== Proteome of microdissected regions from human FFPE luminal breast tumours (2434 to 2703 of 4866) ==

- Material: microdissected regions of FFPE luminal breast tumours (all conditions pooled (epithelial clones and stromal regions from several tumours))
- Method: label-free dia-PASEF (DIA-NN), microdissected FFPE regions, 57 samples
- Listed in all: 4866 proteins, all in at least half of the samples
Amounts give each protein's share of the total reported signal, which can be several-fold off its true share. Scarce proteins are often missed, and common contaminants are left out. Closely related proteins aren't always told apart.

- DRG2, Developmentally-regulated GTP-binding protein 2: 44 ppm
- ATP5F1E/ATP5F1EP2, ATP synthase F(1) complex subunit epsilon, mitochondrial: 44 ppm
- PRP4K, Serine/threonine-protein kinase PRP4 homolog: 44 ppm
- TIMM44, Mitochondrial import inner membrane translocase subunit TIM44: 44 ppm
- SETD7, Histone-lysine N-methyltransferase SETD7: 44 ppm
- QTRT1, Queuine tRNA-ribosyltransferase catalytic subunit 1: 44 ppm
- HECTD1, E3 ubiquitin-protein ligase HECTD1: 44 ppm
- PDCD11, Protein RRP5 homolog: 44 ppm
- DHRS4, Dehydrogenase/reductase SDR family member 4: 44 ppm
- STAM2, Signal transducing adapter molecule 2: 44 ppm
- TACC2, Transforming acidic coiled-coil-containing protein 2: 44 ppm
- PUM1, Pumilio homolog 1: 44 ppm
- CELF2, CUGBP Elav-like family member 2: 44 ppm
- PHLDB1, Pleckstrin homology-like domain family B member 1: 44 ppm
- MSH6, DNA mismatch repair protein Msh6: 44 ppm
- TMED8, Protein TMED8: 44 ppm
- FECH, Ferrochelatase, mitochondrial: 44 ppm
- WDR44, WD repeat-containing protein 44: 44 ppm
- DLGAP4, Disks large-associated protein 4: 44 ppm
- RAP1B, Ras-related protein Rap-1b: 44 ppm
- FKBP5, Peptidyl-prolyl cis-trans isomerase FKBP5: 44 ppm
- NDUFA10, NADH dehydrogenase [ubiquinone] 1 alpha subcomplex subunit 10, mitochondrial: 44 ppm
- PPIL4, Peptidyl-prolyl cis-trans isomerase-like 4: 44 ppm
- IKBKG, NF-kappa-B essential modulator: 44 ppm
- C1R, Complement C1r subcomponent: 44 ppm
- ITGA6, Integrin alpha-6: 44 ppm
- FUNDC2, FUN14 domain-containing protein 2: 44 ppm
- NAPG, Gamma-soluble NSF attachment protein: 44 ppm
- NUCKS1, Nuclear ubiquitous casein and cyclin-dependent kinase substrate 1: 44 ppm
- GNG12, Guanine nucleotide-binding protein G(I)/G(S)/G(O) subunit gamma-12: 44 ppm
- PRRC1, Protein PRRC1: 43 ppm
- SIAE, Sialate O-acetylesterase: 43 ppm
- AK4, Adenylate kinase 4, mitochondrial: 43 ppm
- ARFGAP3, ADP-ribosylation factor GTPase-activating protein 3: 43 ppm
- ATP2B4, Plasma membrane calcium-transporting ATPase 4: 43 ppm
- VTI1B, Vesicle transport through interaction with t-SNAREs homolog 1B: 43 ppm
- GPC1, Glypican-1: 43 ppm
- GLYR1, Cytokine-like nuclear factor N-PAC: 43 ppm
- TRIM21, E3 ubiquitin-protein ligase TRIM21: 43 ppm
- GHDC, GH3 domain-containing protein: 43 ppm
- DDX18, ATP-dependent RNA helicase DDX18: 43 ppm
- SUGP2, SURP and G-patch domain-containing protein 2: 43 ppm
- RHEB, GTP-binding protein Rheb: 43 ppm
- YAP1, Transcriptional coactivator YAP1: 43 ppm
- BTF3, Transcription factor BTF3: 43 ppm
- QSOX1, Sulfhydryl oxidase 1: 43 ppm
- DDX27, Probable ATP-dependent RNA helicase DDX27: 43 ppm
- HBG1, Hemoglobin subunit gamma-1: 43 ppm
- NCLN, BOS complex subunit NCLN: 43 ppm
- KDM1A, Lysine-specific histone demethylase 1A: 43 ppm
- CSNK1A1, Casein kinase I isoform alpha: 43 ppm
- STRIP1, Striatin-interacting protein 1: 43 ppm
- IDE, Insulin-degrading enzyme: 43 ppm
- CHERP, Calcium homeostasis endoplasmic reticulum protein: 43 ppm
- IDH3B, Isocitrate dehydrogenase [NAD] subunit beta, mitochondrial: 43 ppm
- KIF13B, Kinesin-like protein KIF13B: 43 ppm
- PPM1F, Protein phosphatase 1F: 43 ppm
- YLPM1, YLP motif-containing protein 1: 43 ppm
- MUC1, Mucin-1: 43 ppm
- CKAP5, Cytoskeleton-associated protein 5: 43 ppm
- DARS2, Aspartate--tRNA ligase, mitochondrial: 43 ppm
- TRIOBP, TRIO and F-actin-binding protein: 43 ppm
- NIF3L1, NIF3-like protein 1: 43 ppm
- AGO2, Protein argonaute-2: 43 ppm
- BOLA1, BolA-like protein 1: 43 ppm
- IPO5, Importin-5: 42 ppm
- PTCD3, Small ribosomal subunit protein mS39: 42 ppm
- DCAF1, DDB1- and CUL4-associated factor 1: 42 ppm
- ALDH1B1, Aldehyde dehydrogenase X, mitochondrial: 42 ppm
- MSH2, DNA mismatch repair protein Msh2: 42 ppm
- IKBKB, Inhibitor of nuclear factor kappa-B kinase subunit beta: 42 ppm
- ABHD16A, Phosphatidylserine lipase ABHD16A: 42 ppm
- MCM4, DNA replication licensing factor MCM4: 42 ppm
- CLSTN1, Calsyntenin-1: 42 ppm
- UBE2L3, Ubiquitin-conjugating enzyme E2 L3: 42 ppm
- SREK1, Splicing regulatory glutamine/lysine-rich protein 1: 42 ppm
- RRP9, U3 small nucleolar RNA-interacting protein 2: 42 ppm
- RHOC, Rho-related GTP-binding protein RhoC: 42 ppm
- SETMAR, Histone-lysine N-methyltransferase SETMAR: 42 ppm
- SYK, Tyrosine-protein kinase SYK: 42 ppm
- SPTLC2, Serine palmitoyltransferase 2: 42 ppm
- NAT1, Arylamine N-acetyltransferase 1: 42 ppm
- NUP133, Nuclear pore complex protein Nup133: 42 ppm
- EXOC4, Exocyst complex component 4: 42 ppm
- SYNE1, Nesprin-1: 42 ppm
- PITPNB, Phosphatidylinositol transfer protein beta isoform: 42 ppm
- LSM8, U6 snRNA-associated Sm-like protein LSm8: 42 ppm
- DTNB, Dystrobrevin beta: 42 ppm
- BDH2, Dehydrogenase/reductase SDR family member 6: 42 ppm
- RNF31, E3 ubiquitin-protein ligase RNF31: 42 ppm
- PPP1R8, Nuclear inhibitor of protein phosphatase 1: 42 ppm
- CGGBP1, CGG triplet repeat-binding protein 1: 42 ppm
- DENND4C, DENN domain-containing protein 4C: 42 ppm
- CNOT2, CCR4-NOT transcription complex subunit 2: 42 ppm
- U2AF2, Splicing factor U2AF 65 kDa subunit: 42 ppm
- RRM2B, Ribonucleoside-diphosphate reductase subunit M2 B: 42 ppm
- LRRC40, Leucine-rich repeat-containing protein 40: 42 ppm
- NECAP2, Adaptin ear-binding coat-associated protein 2: 42 ppm
- RIGI, Antiviral innate immune response receptor RIG-I: 42 ppm
- GBP1, Guanylate-binding protein 1: 42 ppm
- ACSF3, Malonate--CoA ligase ACSF3, mitochondrial: 42 ppm
- KPNA6, Importin subunit alpha-7: 42 ppm
- DTX3L, E3 ubiquitin-protein ligase DTX3L: 42 ppm
- TARS2, Threonine--tRNA ligase, mitochondrial: 42 ppm
- PSMB3, Proteasome subunit beta type-3: 42 ppm
- IQSEC1, IQ motif and SEC7 domain-containing protein 1: 42 ppm
- SDSL, Serine dehydratase-like: 42 ppm
- HOOK3, Protein Hook homolog 3: 42 ppm
- ILVBL, 2-hydroxyacyl-CoA lyase 2: 42 ppm
- LCLAT1, Lysocardiolipin acyltransferase 1: 42 ppm
- RCN2, Reticulocalbin-2: 42 ppm
- WDR33, pre-mRNA 3' end processing protein WDR33: 42 ppm
- NELFA, Negative elongation factor A: 41 ppm
- TMUB1, Transmembrane and ubiquitin-like domain-containing protein 1: 41 ppm
- NAE1, NEDD8-activating enzyme E1 regulatory subunit: 41 ppm
- ARHGAP45, Rho GTPase-activating protein 45: 41 ppm
- VWA1, von Willebrand factor A domain-containing protein 1: 41 ppm
- COPS2, COP9 signalosome complex subunit 2: 41 ppm
- MTHFS, 5-formyltetrahydrofolate cyclo-ligase: 41 ppm
- MMUT, Methylmalonyl-CoA mutase, mitochondrial: 41 ppm
- UBA5, Ubiquitin-like modifier-activating enzyme 5: 41 ppm
- MGAT1, Alpha-1,3-mannosyl-glycoprotein 2-beta-N-acetylglucosaminyltransferase: 41 ppm
- PGM2L1, Glucose 1,6-bisphosphate synthase: 41 ppm
- ACAT2, Acetyl-CoA acetyltransferase, cytosolic: 41 ppm
- BABAM2, BRISC and BRCA1-A complex member 2: 41 ppm
- HEXIM1, Protein HEXIM1: 41 ppm
- B2M, Beta-2-microglobulin: 41 ppm
- EIPR1, EARP and GARP complex-interacting protein 1: 41 ppm
- CDH5, Cadherin-5: 41 ppm
- NUDT9, ADP-ribose pyrophosphatase, mitochondrial: 41 ppm
- FHL1, Four and a half LIM domains protein 1: 41 ppm
- PFDN4, Prefoldin subunit 4: 41 ppm
- RTCA, RNA 3'-terminal phosphate cyclase: 41 ppm
- EXOC7, Exocyst complex component 7: 41 ppm
- ARAP1, Arf-GAP with Rho-GAP domain, ANK repeat and PH domain-containing protein 1: 41 ppm
- MANF, Mesencephalic astrocyte-derived neurotrophic factor: 41 ppm
- HMGN1, Non-histone chromosomal protein HMG-14: 41 ppm
- C1QB, Complement C1q subcomponent subunit B: 41 ppm
- SQSTM1, Sequestosome-1: 41 ppm
- MOCS3, Adenylyltransferase and sulfurtransferase MOCS3: 41 ppm
- CACNA2D1, Voltage-dependent calcium channel subunit alpha-2/delta-1: 41 ppm
- RUNX1, Runt-related transcription factor 1: 41 ppm
- TRNT1, CCA tRNA nucleotidyltransferase 1, mitochondrial: 41 ppm
- FMNL3, Formin-like protein 3: 41 ppm
- TM9SF4, Transmembrane 9 superfamily member 4: 41 ppm
- CTPS1, CTP synthase 1: 41 ppm
- PAPSS2, Bifunctional 3'-phosphoadenosine 5'-phosphosulfate synthase 2: 41 ppm
- FLAD1, FAD synthase: 41 ppm
- SYAP1, Synapse-associated protein 1: 41 ppm
- WDR70, WD repeat-containing protein 70: 41 ppm
- XPO7, Exportin-7: 41 ppm
- MSRA, Mitochondrial peptide methionine sulfoxide reductase: 41 ppm
- SYTL2, Synaptotagmin-like protein 2: 41 ppm
- PHYKPL, 5-phosphohydroxy-L-lysine phospho-lyase: 41 ppm
- PYCR1, Pyrroline-5-carboxylate reductase 1, mitochondrial: 41 ppm
- RSRC2, Arginine/serine-rich coiled-coil protein 2: 41 ppm
- RAB23, Ras-related protein Rab-23: 41 ppm
- KLC1, Kinesin light chain 1: 40 ppm
- DNAJB2, DnaJ homolog subfamily B member 2: 40 ppm
- MSI2, RNA-binding protein Musashi homolog 2: 40 ppm
- PLIN4, Perilipin-4: 40 ppm
- URI1, Unconventional prefoldin RPB5 interactor 1: 40 ppm
- SEC24D, Protein transport protein Sec24D: 40 ppm
- POP7, Ribonuclease P protein subunit p20: 40 ppm
- ARMCX3, Armadillo repeat-containing X-linked protein 3: 40 ppm
- PTK2, Focal adhesion kinase 1: 40 ppm
- CPSF1, Cleavage and polyadenylation specificity factor subunit 1: 40 ppm
- RAB3GAP1, Rab3 GTPase-activating protein catalytic subunit: 40 ppm
- CC2D1B, Coiled-coil and C2 domain-containing protein 1B: 40 ppm
- SYNM, Synemin: 40 ppm
- EHBP1L1, EH domain-binding protein 1-like protein 1: 40 ppm
- EML3, Echinoderm microtubule-associated protein-like 3: 40 ppm
- SPAG9, C-Jun-amino-terminal kinase-interacting protein 4: 40 ppm
- RGL2, Ral guanine nucleotide dissociation stimulator-like 2: 40 ppm
- PTGS1, Prostaglandin G/H synthase 1: 40 ppm
- PCCB, Propionyl-CoA carboxylase beta chain, mitochondrial: 40 ppm
- CHAMP1, Chromosome alignment-maintaining phosphoprotein 1: 40 ppm
- DEPTOR, DEP domain-containing mTOR-interacting protein: 40 ppm
- SLAIN2, SLAIN motif-containing protein 2: 40 ppm
- MRPL22, Large ribosomal subunit protein uL22m: 40 ppm
- CRIP2, Cysteine-rich protein 2: 40 ppm
- UPF2, Regulator of nonsense transcripts 2: 40 ppm
- TBK1, Serine/threonine-protein kinase TBK1: 40 ppm
- NDUFS4, NADH dehydrogenase [ubiquinone] iron-sulfur protein 4, mitochondrial: 40 ppm
- MYCBP, c-Myc-binding protein: 40 ppm
- EXOC1, Exocyst complex component 1: 40 ppm
- NFATC2IP, NFATC2-interacting protein: 40 ppm
- MAP1A, Microtubule-associated protein 1A: 40 ppm
- TFIP11, Tuftelin-interacting protein 11: 40 ppm
- GYS1, Glycogen [starch] synthase, muscle: 40 ppm
- CGN, Cingulin: 40 ppm
- MTCH1, Mitochondrial carrier homolog 1: 40 ppm
- BCKDK, Branched-chain alpha-ketoacid dehydrogenase kinase: 40 ppm
- RNF40, E3 ubiquitin-protein ligase BRE1B: 39 ppm
- MRTO4, mRNA turnover protein 4 homolog: 39 ppm
- REPS1, RalBP1-associated Eps domain-containing protein 1: 39 ppm
- HSPBP1, Hsp70-binding protein 1: 39 ppm
- MRPL27, Large ribosomal subunit protein bL27m: 39 ppm
- IGSF8, Immunoglobulin superfamily member 8: 39 ppm
- USP48, Ubiquitin carboxyl-terminal hydrolase 48: 39 ppm
- PPP4R3A, Serine/threonine-protein phosphatase 4 regulatory subunit 3A: 39 ppm
- NOVA1, RNA-binding protein Nova-1: 39 ppm
- PPP6R2, Serine/threonine-protein phosphatase 6 regulatory subunit 2: 39 ppm
- P4HA2, Prolyl 4-hydroxylase subunit alpha-2: 39 ppm
- TMEM214, Transmembrane protein 214: 39 ppm
- MINK1, Misshapen-like kinase 1: 39 ppm
- POLD1, DNA polymerase delta catalytic subunit: 39 ppm
- IPO9, Importin-9: 39 ppm
- MRPL18, Large ribosomal subunit protein uL18m: 39 ppm
- ALDH1L2, Mitochondrial 10-formyltetrahydrofolate dehydrogenase: 39 ppm
- DNAJC3, DnaJ homolog subfamily C member 3: 39 ppm
- IGFALS, Insulin-like growth factor-binding protein complex acid labile subunit: 39 ppm
- ERI3, ERI1 exoribonuclease 3: 39 ppm
- NUP54, Nucleoporin p54: 39 ppm
- COL5A2, Collagen alpha-2(V) chain: 39 ppm
- SUMO1, Small ubiquitin-related modifier 1: 39 ppm
- LAMTOR3, Ragulator complex protein LAMTOR3: 39 ppm
- TIAL1, Nucleolysin TIAR: 39 ppm
- SNRPB, Small nuclear ribonucleoprotein-associated proteins B and B': 39 ppm
- ADAM10, Disintegrin and metalloproteinase domain-containing protein 10: 39 ppm
- EXOSC7, Exosome complex component RRP42: 39 ppm
- THOC3, THO complex subunit 3: 39 ppm
- ADA, Adenosine deaminase: 39 ppm
- CDK9, Cyclin-dependent kinase 9: 39 ppm
- EIF2B5, Translation initiation factor eIF2B subunit epsilon: 39 ppm
- CIAO2A, Cytosolic iron-sulfur assembly component 2A: 39 ppm
- PRKCD, Protein kinase C delta type: 39 ppm
- COPS5, COP9 signalosome complex subunit 5: 39 ppm
- GMFG, Glia maturation factor gamma: 39 ppm
- EXOC3, Exocyst complex component 3: 39 ppm
- ACP2, Lysosomal acid phosphatase: 39 ppm
- EIF2A, Eukaryotic translation initiation factor 2A: 39 ppm
- USP10, Ubiquitin carboxyl-terminal hydrolase 10: 39 ppm
- WDR91, WD repeat-containing protein 91: 39 ppm
- CLIP1, CAP-Gly domain-containing linker protein 1: 39 ppm
- NHLRC2, NHL repeat-containing protein 2: 39 ppm
- TPD52L1, Tumor protein D53: 39 ppm
- OXCT1, Succinyl-CoA:3-ketoacid coenzyme A transferase 1, mitochondrial: 39 ppm
- PLEKHA5, Pleckstrin homology domain-containing family A member 5: 39 ppm
- FHOD1, FH1/FH2 domain-containing protein 1: 39 ppm
- LMO7, LIM domain only protein 7: 38 ppm
- DDB2, DNA damage-binding protein 2: 38 ppm
- RAI14, Ankycorbin: 38 ppm
- TRAPPC8, Trafficking protein particle complex subunit 8: 38 ppm
- EXOC2, Exocyst complex component 2: 38 ppm
- ALCAM, CD166 antigen: 38 ppm
- CXorf38, Uncharacterized protein CXorf38: 38 ppm
- STT3B, Dolichyl-diphosphooligosaccharide--protein glycosyltransferase subunit STT3B: 38 ppm
- MFAP4, Microfibril-associated glycoprotein 4: 38 ppm
- RAB9A, Ras-related protein Rab-9A: 38 ppm
- PTGES3, Prostaglandin E synthase 3: 38 ppm
- TOMM40, Mitochondrial import receptor subunit TOM40 homolog: 38 ppm
- ETFDH, Electron transfer flavoprotein-ubiquinone oxidoreductase, mitochondrial: 38 ppm
- SIGLEC1, Sialoadhesin: 38 ppm
- VPS72, Vacuolar protein sorting-associated protein 72 homolog: 38 ppm
- AIDA, Axin interactor, dorsalization-associated protein: 38 ppm
- TRIM3, Tripartite motif-containing protein 3: 38 ppm
- NIPBL, Nipped-B-like protein: 38 ppm
- LRRC57, Leucine-rich repeat-containing protein 57: 38 ppm
- AATF, Protein AATF: 38 ppm
- PHPT1, 14 kDa phosphohistidine phosphatase: 38 ppm
- PTPN12, Tyrosine-protein phosphatase non-receptor type 12: 38 ppm
- LCP2, Lymphocyte cytosolic protein 2: 38 ppm
- RGS10, Regulator of G-protein signaling 10: 38 ppm
- SELENOM, Selenoprotein M: 38 ppm
- ZNF598, E3 ubiquitin-protein ligase ZNF598: 38 ppm
- PBX1, Pre-B-cell leukemia transcription factor 1: 38 ppm
- EIF2B3, Translation initiation factor eIF2B subunit gamma: 38 ppm
- MRPL58, Large ribosomal subunit protein mL62: 38 ppm
- SKIC3, Superkiller complex protein 3: 38 ppm